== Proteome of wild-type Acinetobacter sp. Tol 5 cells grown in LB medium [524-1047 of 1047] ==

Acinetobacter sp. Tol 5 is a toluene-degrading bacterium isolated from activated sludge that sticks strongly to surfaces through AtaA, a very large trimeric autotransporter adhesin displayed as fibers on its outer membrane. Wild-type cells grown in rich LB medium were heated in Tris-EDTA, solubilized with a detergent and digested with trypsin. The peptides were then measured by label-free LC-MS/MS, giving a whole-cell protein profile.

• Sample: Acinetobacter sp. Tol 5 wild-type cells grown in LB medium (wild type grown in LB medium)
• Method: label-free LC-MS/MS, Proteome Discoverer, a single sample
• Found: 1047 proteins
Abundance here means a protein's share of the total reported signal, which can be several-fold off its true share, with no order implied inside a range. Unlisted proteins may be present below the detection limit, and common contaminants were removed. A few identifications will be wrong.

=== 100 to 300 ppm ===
gene,protein
aroB,3-dehydroquinate synthase
aroC,chorismate synthase
atoB_2,acetyl-CoA acetyltransferase
bfr_2,bacterioferritin
bioB,biotin synthase
cirA_2,colicin IA outer membrane receptor and translocator
cmk,cytidylate kinase
coaD,pantetheine-phosphate adenylyltransferase
coq7,"2-nonaprenyl-3-methyl-6-methoxy-1,4-benzoquinol hydroxylase"
cpo,alpha/beta hydrolase
crc,exodeoxyribonuclease III
cryL1,3-hydroxyacyl-CoA dehydrogenase
cysH,phosphoadenosine phosphosulfate reductase
cysS,cysteinyl-tRNA synthetase
dacC,"D-alanyl-D-alanine carboxypeptidase, penicillin-binding protein 6a"
dadA_2,D-amino acid dehydrogenase
dapE,N-succinyl-diaminopimelate deacylase
dapF,diaminopimelate epimerase
est,esterase
exbB,biopolymer transporter ExbB
fadK,short chain acyl-CoA synthetase
fdxA,ferredoxin 1
feoB,ferrous iron transporter B
fklB,FKBP-type peptidyl-prolyl cis-trans isomerase
fkpB,FKBP-type peptidyl-prolyl cis-trans isomerase
fmt,L-methionyl-tRNA(fMet) N-formyltransferase
fpr_2,ferredoxin-NADP reductase
ftsA,cell division protein FtsA
fumC,fumarate hydratase
gabD_5,succinate-semialdehyde dehydrogenase I
gcvH,glycine cleavage complex lipoylprotein
glcD,glycolate oxidase subunit
glnG,nitrogen regulation protein NR(I)
gltX,glutamyl-tRNA synthetase
gmk,guanylate kinase
gpsA,glycerol-3-phosphate dehydrogenase
guaD,guanine deaminase
hapE_3,flavin-binding monooxygenase
hemN,coproporphyrinogen III oxidase
hisB,imidazoleglycerol-phosphate dehydratase
hisD,histidinol dehydrogenase
hisF,imidazole glycerol phosphate synthase catalytic subunit
hisG,ATP phosphoribosyltransferase
hisI,histidine biosynthesis bifunctional protein HisIE
hisZ,ATP phosphoribosyltransferase regulatory subunit
hpt,hypoxanthine phosphoribosyltransferase
hsdM,type I restriction-modification enzyme M subunit
hutC,histidine utilization repressor
hutG,formimidoylglutamase
iscR,transcriptional regulator
ispH,4-hydroxy-3-methylbut-2-enyl diphosphate reductase
lepB,leader peptidase
leuB,3-isopropylmalate dehydrogenase
ligA_1,DNA ligase
lipA_2,lipoate synthase
lolE,lipoprotein-releasing system transmembrane protein
lpxD,UDP-3-O-(3-hydroxymyristoyl)-glucosamine N-acyltransferase
lysA,diaminopimelate decarboxylase
map_2,methionine aminopeptidase
mg132,HIT family protein
mlaF,organic solvent ABC transporter ATP-binding protein
mrp,iron-sulfur cluster carrier protein
msrA,peptide methionine sulfoxide reductase MsrA
murD,UDP-N-acetylmuramoyl-L-alanine:D-glutamate ligase
nadA,quinolinate synthase subunit A
nadC,quinolinate phosphoribosyltransferase
nahR_2,LysR family transcriptional regulator
paaZ,"oxepin-CoA hydrolase and 3-oxo-5,6-dehydrosuberyl-CoA semialdehyde dehydrogenase"
pcnB,poly(A) polymerase
pgi,glucosephosphate isomerase
pglX_2,BREX-1 system adenine-specific DNA-methyltransferase PglX
phoB,two-component regulatory system response regulator PhoB
pilO,pilus assembly protein PilO
plsB_1,glycerol-3-phosphate O-acyltransferase
prfA,peptide chain release factor RF-1
prmB,N5-glutamine methyltransferase
purE,N5-carboxyaminoimidazole ribonucleotide mutase
purK,N5-carboxyaminoimidazole ribonucleotide synthase
purU,formyltetrahydrofolate hydrolase
pyrC,dihydroorotase
relA,(p)ppGpp synthetase RelA
rhlB,ATP-dependent RNA helicase
ridA,reactive intermediate/imine deaminase
rimO,ribosomal protein S12 methylthiotransferase
rimP,ribosome maturation factor for 30S subunits
rlmL,23S rRNA m(2)G2445 and m(7)G2069 methyltransferases
rlpB,LPS-assembly lipoprotein LptE
rnk,nucleoside diphosphate kinase regulator
rph,ribonuclease PH
rpoH,RNA polymerase sigma 32 factor RpoH
secF,protein-export membrane protein SecF
secY,preprotein translocase membrane subunit SecY
soj,cobyric acid synthase CobQ
spoT,bifunctional (p)ppGpp synthase/hydrolase SpoT
thiE,thiamine-phosphate synthase
thiED,aminopyrimidine aminohydrolase
thyA,thymidylate synthetase
trpC,indole-3-glycerol phosphate synthase
ubiG,3-demethylubiquinone-9 3-methyltransferase
udg,UDP-glucose 6-dehydrogenase
ung,uracil-DNA-glycosylase
uup,replication regulatory ABC-F family DNA-binding ATPase
uvrA,excinuclease ABC system protein UvrA
wprA,cell wall-associated protease precursor
wza,membrane protein
xylB,xylulokinase
yaaA,peroxide resistance protein
ybgC,acyl-CoA thioester hydrolase
ybgF,periplasmic TolA-binding protein
ybjL,transporter
ycaO,ribosomal protein S12 methylthiotransferase accessory factor
ycbZ,ATP-dependent protease
ycgM,isomerase/hydrolase
yeaW,dioxygenase alpha subunit
yedI,inner membrane protein
yeiE,transcriptional regulator
yfiB,OM lipoprotein positive effector of YfiN activity
yggR_2,twitching motility protein PilT
yiaY_1,L-threonine dehydrogenase
yibN,rhodanese
yncD,iron outer membrane transporter
zipA,cell division protein ZipA

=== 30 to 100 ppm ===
gene,protein_name
abhD3,alpha/beta hydrolase
acs_1,acetyl-CoA synthetase
acs_2,acetyl-CoA synthetase
adcK4,ABC transporter
ahpC_1,alkyl hydroperoxide reductase
appY,AraC family transcriptional regulator
argC,N-acetyl-gamma-glutamyl-phosphate reductase
aroE,dehydroshikimate reductase NAD(P)-binding
aroK,shikimate kinase
arsC_3,low molecular weight phosphatase
aspA_2,aspartate ammonia-lyase
aspH,aspartyl/asparaginyl beta-hydroxylase
atoA_1,acetate CoA-transferase subunit beta
atoA_4,acetate CoA-transferase subunit beta
atoD_1,acetoacetyl-CoA transferase beta subunit
baeR_2,two-component regulatory system response regulator BaeR
bfr_1,bacterioferritin
bioD,ATP-dependent dethiobiotin synthetase BioD
blc_2,outer membrane lipoprotein Blc
brxL_2,protease Lon-related BREX system protein BrxL
bvgS,two-component sensor histidine kinase
cabC1,ABC transporter
cbl,ssuEADCB/tauABCD operon transcriptional activator
cca,tRNA nucleotidyl transferase
coaE,dephospho-CoA kinase
ctpA,peptidase S41
cycA_3,D-alanine/D-serine/glycine transporter
cysA,sulfate/thiosulfate transporter subunit
cysE,serine acetyltransferase
cysJ,membrane protein
cysM_2,cysteine synthase B
dctA_3,C4-dicarboxylate ABC transporter
ddlA,D-alanine-D-alanine ligase A
dfrA17,dihydrofolate reductase
dmlR_1,transcriptional activator of dmlA
dmlR_3,transcriptional activator of dmlA
dnaA_1,chromosomal replication initiator protein DnaA
dnaA_2,DnaA regulatory inactivator Hda
dnaE,DNA polymerase III alpha subunit DnaE
dnaX,DNA polymerase III subunit gamma/tau
dsbG,thiol:disulfide interchange protein
dsdA,D-serine dehydratase
dut,deoxyuridinetriphosphatase
eefA,multidrug-efflux transport protein precursor
envZ,two-component system sensor histidine kinase EnvZ
exbD_1,biopolymer transport protein ExbD
exoX_2,DNA exonuclease
fdx_2,
fecA,TonB-dependent outer membrane ferric citrate transporter and signal transducer
fhuA_3,ferrichrome outer membrane transporter
fhuE_2,ferric-rhodotorulic acid outer membrane transporter
fhuE_3,ferric-rhodotorulic acid outer membrane transporter
fis,DNA-binding protein
folE,GTP cyclohydrolase 1
folP,"7,8-dihydropteroate synthase"
frmB_2,S-formylglutathione hydrolase
ftsK,DNA translocase FtsK
gabD_2,succinate-semialdehyde dehydrogenase I
gabD_8,succinate-semialdehyde dehydrogenase I
gabP_2,gamma-aminobutyrate transporter
galE_1,UDP-galactose-4-epimerase
garR_1,tartronate semialdehyde reductase
gcd_2,glucose dehydrogenase
gclR,hydroxypyruvate isomerase
glnD,uridylyltransferase
glnE,glutamate-ammonia-ligase adenylyltransferase
gloB,hydroxyacylglutathione hydrolase
glpK,glycerol kinase
gltJ,glutamate/aspartate ABC transporter permease
gshA,glutamate-cysteine ligase
gsiA,glutathione ABC transporter ATPase
gspF_1,general secretion pathway protein GspF
hcaR_1,hca operon transcriptional regulator
hemC,porphobilinogen deaminase
hemF,coproporphyrinogen III oxidase
hisH,imidazole glycerol phosphate synthase glutamine amidotransferase subunit
hiuH_1,hydroxyisourate hydrolase
hscB,co-chaperone HscB
iga,cell division protein
ispA,geranyltranstransferase
ispB,octaprenyl diphosphate synthase
ispF,"2C-methyl-D-erythritol 2,4-cyclodiphosphate synthase"
kdsB,3-deoxy-manno-octulosonate cytidylyltransferase
kdsD,D-arabinose 5-phosphate isomerase
lapB_1,ABC transporter ATP-binding protein
leuC,3-isopropylmalate dehydratase large subunit
leuD,3-isopropylmalate dehydratase small subunit
ligA_2,hypothetical protein
lpxC,UDP-3-O-acyl N-acetylglucosamine deacetylase
lrp_5,transcriptional regulator
metH,homocysteine-N5-methyltetrahydrofolate transmethylase
metW,methionine biosynthesis protein MetW
metX,homoserine O-acetyltransferase
mfd,transcription-repair coupling factor
mhpC,"2-hydroxy-6-ketonona-2,4-dienedioic acid hydrolase"
minC,putative septum site-determining protein MinC
mmgC_1,acyl-CoA dehydrogenase
mnmA,"tRNA(Gln,Lys,Glu) U34 2-thiouridylase"
mnmE,tRNA U34 5-methylaminomethyl-2-thiouridine modification GTPase
motB,membrane protein
mrcA,penicillin-binding protein 1A
mrcB,penicillin-binding protein 1B
msbA_2,lipid ABC transporter permease/ATPase
murE,UDP-N-acetylmuramoyl-L-alanyl-D-glutamate:meso-diaminopimelate ligase
murF,UDP-N-acetylmuramoyl-tripeptide:D-alanyl-D-alanine ligase
murG,N-acetylglucosaminyl transferase
nagZ,beta N-acetyl-glucosaminidase
nemA_1,chromate reductase
nfsB,dihydropteridine reductase
nfuA,Fe/S biogenesis protein
nuoH,NADH-quinone oxidoreductase subunit H
nusB,transcription antitermination protein
paaG_1,"1,2-epoxyphenylacetyl-CoA isomerase"
paaG_4,"1,2-epoxyphenylacetyl-CoA isomerase"
paaJ_1,"3-oxoadipyl-CoA/3-oxo-5,6-dehydrosuberyl-CoA thiolase"
paaJ_3,"3-oxoadipyl-CoA/3-oxo-5,6-dehydrosuberyl-CoA thiolase"
parE,DNA topoisomerase IV subunit B
pdxA,4-hydroxy-L-threonine phosphate dehydrogenase
pdxJ,pyridoxine 5'-phosphate synthase
pepP,proline aminopeptidase P II
pglX_1,BREX-1 system adenine-specific DNA-methyltransferase PglX
pglZ_2,BREX-1 system phosphatase PglZ type A
phoU,negative regulator of PhoR/PhoB two-component regulator
phr,deoxyribodipyrimidine photolyase FAD-binding
pilF,type IV pilus biogenesis/stability protein PilW
pilI,twitching motility protein PilT
pilZ,pilus assembly protein PilZ
pitB,phosphate transporter
pldA,phospholipase
pldB,lysophospholipase
plsC,1-acyl-sn-glycerol-3-phosphate acyltransferase
prfB,peptide chain release factor RF-2
prmA,methyltransferase for 50S ribosomal subunit protein L11
proB,gamma-glutamate kinase
proY_2,proline-specific permease
putP_1,proline:sodium symporter
pyrD,dihydro-orotate oxidase
pyrF,orotidine-5'-phosphate decarboxylase
qorB,NAD(P)H:quinone oxidoreductase
qseB_2,quorum sensing DNA-binding response regulator in two-component regulatory system with QseC
queC,7-cyano-7-deazaguanine synthase
rarA,recombination intermediate processing DNA-dependent ATPase
rbfA,30s ribosome binding factor
rbpD,RNA-binding protein
recN,recombination and repair protein RecN
recR,recombination protein RecR
rfbB_1,"dTDP-glucose 4,6-dehydratase"
ribA,GTP cyclohydrolase II
ribC,riboflavin synthase alpha subunit
rimM,ribosome maturation factor
ripk4,hypothetical protein
rlmB,23S rRNA mG2251 2'-O-ribose methyltransferase
rlmE,23S rRNA U2552 2'-O-ribose methyltransferase
rlmJ,23S rRNA m(6)A2030 methyltransferase
rluC,ribosomal large subunit pseudouridine synthase C
rluE,pseudouridine synthase
rnc,
rng,ribonuclease G
rpe,D-ribulose-5-phosphate 3-epimerase
rpiA_1,ribose 5-phosphate isomerase constitutive
rpiA_2,ribose 5-phosphate isomerase constitutive
rsmA,ribosomal RNA small subunit methyltransferase A
rsmG,16S rRNA methyltransferase
rstB,two-component sensor histidine kinase
ruvA,component of RuvABC resolvasome regulatory subunit
ruvB,ATP-dependent DNA helicase
sbcC,nuclease SbcCD subunit C
sbp_2,sulfate transporter subunit
serB,phosphoserine phosphatase SerB
smc,chromosome partition protein Smc
smpB,tmRNA-binding trans-translation protein
srpH,serine acetyltransferase
sspB,ClpXP protease specificity enhancing factor
tas,NADP(H)-dependent aldo-keto reductase
tesB_2,acyl-CoA thioesterase 2
tgt,tRNA-guanine transglycosylase
thiC,phosphomethylpyrimidine synthase
tolQ,colicin transporter TolQ
trmI,tRNA m(7)G46 methyltransferase
trpD,anthranilate phosphoribosyltransferase
trpE,anthranilate synthase component I
trxC,thioredoxin 2
ttcA,tRNA s(2)C32 thioltransferase
ubiB,ubiquinone biosynthesis protein UbiB
ugd,UDP-glucose 6-dehydrogenase
ugpQ,glycerophosphodiester phosphodiesterase
umpG,broad specificity 5'(3')-nucleotidase and polyphosphatase
uvrB,excision nuclease of nucleotide excision repair
uvrY,two-component regulatory system response regulator UvrY
xcpQ,type II secretion system protein GspD
xpt,xanthine phosphoribosyltransferase
y4vJ,monooxygenase
yaeQ,hypothetical protein
yaiL,hypothetical protein
ybaK,Cys-tRNA(Pro)/Cys-tRNA(Cys) deacylase
ybgI,NIF3 family metal-binding protein
ybhH,hypothetical protein
ycbL,hypothetical protein
ycfH,
yciO,RNA binding protein
ydiO_1,acyl-CoA dehydrogenase
yeaX_2,putative dioxygenase beta subunit
yfeX_1,porphyrinogen oxidase
yffB,ArsC family reductase
ygfF,NAD(P)-dependent oxidoreductase
yggS,hypothetical protein
ygiF_1,CHAD domain-containing protein
ygiF_2,CHAD domain-containing protein
yhbJ,nucleotide-binding protein
yheS,ABC-F family regulatory ATPase
yhfA,OsmC family protein
yiaY_2,L-threonine dehydrogenase
yihG,acyltransferase
yjdM,zinc-ribbon family protein
yliJ,glutathione S-transferase
ymdB,RNase III inhibitor
ypfJ,neutral zinc metallopeptidase
yqgE,hypothetical protein
yraR,nucleoside-diphosphate-sugar epimerase
yrdA_1,hypothetical protein
yrdA_2,hypothetical protein
ytfL,inner membrane protein

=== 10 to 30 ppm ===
symbol,protein_name
add_1,adenosine deaminase
ampC,beta-lactamase
ampG4_1,MFS transporter
apaH,diadenosine tetraphosphatase
appC,ABC transporter permease
argA,N-acetylglutamate synthase
aroP_1,phenylalanine transporter
barA,hybrid sensory histidine kinase BarA
benC,NADH oxidase
betT_2,choline transporter of high affinity
bioA,"7,8-diaminopelargonic acid synthase"
bioF,8-amino-7-oxononanoate synthase
coaX,type III pantothenate kinase
cohE,phage repressor
corA_1,magnesium/nickel/cobalt transporter
corA_2,magnesium transporter
cpdA,"3',5' cAMP phosphodiesterase"
cpsG_1,phosphomannomutase
cyaA,guanylate cyclase
cysG,siroheme synthase
cysQ,"3'(2'),5'-bisphosphate nucleotidase"
dctA_1,C4-dicarboxylate ABC transporter
dfp,phosphopantothenoylcysteine decarboxylase
dld,D-lactate dehydrogenase
dnaG,DNA primase
dnaQ,ribonuclease H
dusA,tRNA-dihydrouridine synthase A
dxs,1-deoxy-D-xylulose-5-phosphate synthase
epd,D-erythrose 4-phosphate dehydrogenase
erpA,iron-sulfur cluster insertion protein
fadD4,"Long-chain-fatty-acid--CoA ligase, FadD4"
fhuE_1,ferric-rhodotorulic acid outer membrane transporter
fhuE_4,ferric-rhodotorulic acid outer membrane transporter
folC,bifunctional folylpolyglutamate synthase/dihydrofolate synthase
ftsB,cell division protein FtsB
gabD_7,succinate-semialdehyde dehydrogenase I
garR_2,tartronate semialdehyde reductase
gltC_1,LysR family transcriptional regulator
gltK,glutamate/aspartate ABC transporter permease
glxR,tartronate semialdehyde reductase
gpmA_2,histidine phosphatase family protein
gspE_2,general secretion pathway protein GspE
gspF_2,general secretion pathway protein GspF
hemH,ferrochelatase
hisJ,histidine ABC transporter periplasmic binding protein
iscU,iron-sulfur cluster assembly scaffold protein
ispE,4-diphosphocytidyl-2-C-methylerythritol kinase
ispU,undecaprenyl pyrophosphate synthase
kefB,glutathione-regulated potassium-efflux system protein
kgtP_2,alpha-ketoglutarate transporter
lamB,outer membrane maltoporin LamB
lgt,phosphatidylglycerol-prolipoprotein diacylglyceryl transferase
lip1,lipase
lipL,esterase
lolB,outer-membrane lipoprotein LolB
lolD,lipoprotein-releasing system ATP-binding protein
lptB,lipopolysaccharide export ABC transporter ATPase
lptF,lipopolysaccharide export ABC permease
lpxL_1,lauryl-acyl carrier protein-dependent acyltransferase
luxQ,hybrid sensor histidine kinase/response regulator
macA,macrolide transporter membrane fusion protein component
map_1,methionine aminopeptidase
mccC1,3-methylcrotonyl-CoA carboxylase subunit alpha
miaB,tRNA-i(6)A37 methylthiotransferase
mlaE,ABC transporter permease
mreC,cell shape-determining protein MreC
mrkD,outer membrane usher protein
mrr,methylated adenine and cytosine restriction protein
mutL,DNA mismatch repair protein MutL
nadB,L-aspartate oxidase
nnr,carbohydrate kinase
nrdR,transcriptional regulator NrdR
nudF,ADP-ribose pyrophosphatase
oprC,TonB-dependent copper receptor
orn,oligoribonuclease
paaC,phenylacetate-CoA oxygenase
paaE_2,"1,2-phenylacetyl-CoA epoxidase subunit E"
paaF_3,"2,3-dehydroadipyl-CoA hydratase"
paaK,phenylacetyl-CoA ligase
pabA,aminodeoxychorismate synthase subunit II
pdxB,erythronate-4-phosphate dehydrogenase
pgaB,"poly-beta-1,6-N-acetyl-D-glucosamine N-deacetylase outer membrane export lipoprotein"
phaD,monovalent cation/H+ antiporter subunit D
pif1,helicase
pncB,nicotinate phosphoribosyltransferase
pntA1,NAD(P) transhydrogenase subunit alpha
pstB,phosphate ABC transporter ATPase
pth,peptidyl-tRNA hydrolase
queA,S-adenosylmethionine:tRNA ribosyltransferase-isomerase
rbsC,D-ribose ABC transporter permease
recG,ATP-dependent DNA helicase
ribF,bifunctional riboflavin kinase/FAD synthetase
rluD,ribosomal large subunit pseudouridine synthase D
rnhB,ribonuclease HII
roxA,50S ribosomal protein L16 arginine hydroxylase
rpsN,30S ribosomal subunit protein S14
rpsU,30S ribosomal subunit protein S21
rsmH,16S rRNA m(4)C1402 methyltransferase
rsmI,ribosomal RNA small subunit methyltransferase I
sbcD,nuclease SbcCD subunit D
sdhD,succinate dehydrogenase membrane anchor subunit
silP_1,cation-transporting P-type ATPase
silR_2,transcriptional activator CusR
sorD,sorbitol-6-phosphate 2-dehydrogenase
tag,3-methyl-adenine DNA glycosylase I
thiD,hydroxy-methylpyrimidine kinase and hydroxy-phosphomethylpyrimidine kinase
tmk,thymidylate kinase
todH,4-hydroxy-2-oxovalerate aldolase
todI,acetaldehyde dehydrogenase
tolR,colicin transporter TolR
tpiA,triosephosphate isomerase
trmA,tRNA m(5)U54 methyltransferase
trmL,"tRNA Leu mC34,mU34 2'-O-methyltransferase"
trxB_3,thioredoxin reductase
tusE,mnm(5)-s(2)U34-tRNA 2-thiolation sulfurtransferase
ubiH,2-octaprenyl-6-methoxyphenol hydroxylase
ubiI,2-octaprenylphenol hydroxylase
WaaX,"beta1,4-galactosyltransferase WaaX"
wbdM,glycosyl transferase wbdM
wrbA,NAD(P)H:quinone oxidoreductase
wzb,colanic acid production protein-tyrosine-phosphatase
xcpR,type II secretion system protein E
yaaW,hypothetical protein
yadV_1,periplasmic pilin chaperone
yafJ,type 2 glutamine amidotransferase family protein
yaiI,hypothetical protein
ybaL,inner membrane NAD(P)-binding transporter
ybdF,hypothetical protein
ydcH,hypothetical protein
ydcN,DNA-binding protein
yegH,inner membrane protein
yehL,hexameric AAA+ MoxR family ATPase
yeiR,cobalamin synthesis protein
yfeJ_2,GMP synthase
yghA,oxidoreductase
yhbO_2,general stress protein
yhbW,luciferase-like monooxygenase
ysmA,thioesterase
ytfM,outer membrane protein assembly factor
zntR_1,zntA gene transcriptional activator
zur,transcriptional repressor

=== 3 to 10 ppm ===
gene,description
aroQ,3-dehydroquinate dehydratase
arsC_2,arsenate reductase
brxC_2,BREX system P-loop protein BrxC
cfa_1,cyclopropane-fatty-acyl-phospholipid synthase
czcB_2,secretion protein HlyD
dadA_1,D-amino acid dehydrogenase
dppA_2,dipeptide/heme ABC transporter periplasmic binding protein
eutG,ethanolamine utilization protein EutG
fadH_1,"2,4-dienoyl-CoA reductase"
glnL,two-component system sensor histidine kinase GlnL
glod5,virulence protein
gpmA_1,phosphoglycerate mutase
greB,transcript cleavage factor
gstcD,methyltransferase
hflD,high frequency lysogenization protein HflD
hflX,GTP-binding protein HflX
hrpA,ATP-dependent helicase
metN_1,DL-methionine transporter subunit
noxB,NADH oxidase
nqO2,NAD(P)H dehydrogenase
nudC,NADH pyrophosphatase
ohrR,MarR family transcriptional regulator
paaX,transcriptional regulator
pqiB,paraquat-inducible protein B
radA,DNA repair protein
rpoN,RNA polymerase sigma 54 factor RpoN
rsfS,ribosomal silencing factor RsfS
thrB,homoserine kinase
tsaD,tRNA(ANN) t(6)A37 threonylcarbamoyladenosine modification protein
tsaE,tRNA(ANN) t(6)A37 threonylcarbamoyladenosine modification protein
tusD,sulfurtransferase TusD
yaiW,microcin Bac7 uptake protein
ybfF,acyl-CoA esterase
ydiO_3,acyl-CoA dehydrogenase
yehM,hypothetical protein

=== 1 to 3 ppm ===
gene,name
clsC_1,stationary phase cardiolipin synthase 3
dxr,1-deoxy-D-xylulose 5-phosphate reductoisomerase
mgtA,magnesium transporter
trkA,potassium transporter TrkA